Title: Mus musculus 0610010K14Rik (RIKEN cDNA 0610010K14 gene) [D3Z687]

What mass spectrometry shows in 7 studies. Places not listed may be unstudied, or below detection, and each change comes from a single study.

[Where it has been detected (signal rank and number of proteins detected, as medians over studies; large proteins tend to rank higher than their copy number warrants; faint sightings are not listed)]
• Hepa 1-6 cells: #1400 of 4500 (1 study)
• anterior presomitic mesoderm: #3700 of 7500 (1 study)
• posterior presomitic mesoderm: #3700 of 7400 (1 study)
• somites: #3800 of 7500 (1 study)
• B cells: #3900 of 7500 (1 study)
• Th2 cells: #4100 of 7100 (1 study)
• fibroblasts: #5100 of 7900 (1 study)

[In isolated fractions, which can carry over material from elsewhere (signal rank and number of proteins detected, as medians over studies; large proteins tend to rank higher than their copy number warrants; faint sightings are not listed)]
• embryonic stem cells, nucleus: #670 of 3100 (1 study)

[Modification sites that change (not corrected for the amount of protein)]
• S95 phosphorylation (F6XN97): 450 mOsm/l medium vs 350 mOsm/l control, both at 37 °C, in quiescent primary lung fibroblasts from mice, grown to confluence in culture: 1.6x lower (n=2)